# rpusd4 (Pseudouridylate synthase RPUSD4, mitochondrial), Danio rerio [Q6DBR0]

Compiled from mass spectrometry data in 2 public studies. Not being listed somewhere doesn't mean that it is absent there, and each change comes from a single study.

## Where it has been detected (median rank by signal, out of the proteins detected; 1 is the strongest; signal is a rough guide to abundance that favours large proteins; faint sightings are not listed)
• embryo [no. 1900 of 3800 (1 study)]
• PAC2 cells [no. 3500 of 6400 (1 study)]

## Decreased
• day 28 (late stationary phase) vs day 4 (early exponential phase) — zebrafish PAC2 embryonic cell line cultured cells — 1.6× (n=3)
• day 18 (early stationary phase) vs day 7 (mid-exponential phase) — zebrafish PAC2 embryonic cell line cultured cells — 1.8× (n=3)